macrophage-capping protein (XP_020942956.1) in Sus scrofa

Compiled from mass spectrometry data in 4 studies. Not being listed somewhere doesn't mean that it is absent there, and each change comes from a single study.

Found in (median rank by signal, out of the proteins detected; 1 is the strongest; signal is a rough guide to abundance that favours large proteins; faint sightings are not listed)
* muscle satellite cells	#120 of 2700 (1 study)
* skeletal muscle	#380 of 2100 (1 study)
* mandibular alveolar bone	#220 of 400 (1 study)
* maxillary alveolar bone	#240 of 430 (1 study)

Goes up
* DMD exon 52 deletion vs wild type, younger than 1 week, in skeletal muscle of domestic pigs: quantified only in DMD <1 week (n=4)